Title: Mycobacteroides abscessus Large ribosomal subunit protein uL11 (rplK) [B1MH86]

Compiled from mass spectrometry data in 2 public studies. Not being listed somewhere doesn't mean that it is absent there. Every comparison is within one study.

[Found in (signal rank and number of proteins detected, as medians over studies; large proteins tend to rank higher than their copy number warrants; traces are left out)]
- cultured cells — #55 of 2700 (1 study)

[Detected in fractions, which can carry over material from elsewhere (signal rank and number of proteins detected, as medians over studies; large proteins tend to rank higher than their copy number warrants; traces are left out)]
- cultured cells, extracellular vesicles — #11 of 89 (1 study)
- 16HBE14o- cells, microvesicles (Homo sapiens with Mycobacteroides abscessus) — #240 of 4500 (1 study)